Title: PF3D7_0608310 (Sorting assembly machinery 50 kDa subunit, putative), Plasmodium falciparum

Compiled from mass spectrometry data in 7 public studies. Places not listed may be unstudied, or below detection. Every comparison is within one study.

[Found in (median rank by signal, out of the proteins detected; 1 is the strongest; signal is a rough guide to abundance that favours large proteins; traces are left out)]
  cultured cells (Plasmodium falciparum with Homo sapiens): #500 of 2500 (1 study)
  asexual blood stage (Plasmodium falciparum with Homo sapiens): #920 of 5900 (1 study)
  gametocytes: #750 of 3300 (2 studies, 610 to 880)
  cultured cells: #940 of 3800 (2 studies, 840 to 1000)
  stage V gametocytes: #730 of 2300 (1 study)

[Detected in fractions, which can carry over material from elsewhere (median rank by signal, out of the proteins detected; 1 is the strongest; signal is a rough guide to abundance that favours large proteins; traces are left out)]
  gametocytes, 35-45% sucrose fraction: #320 of 1700 (1 study)
  gametocytes, 45-60% sucrose fraction: #390 of 1700 (1 study)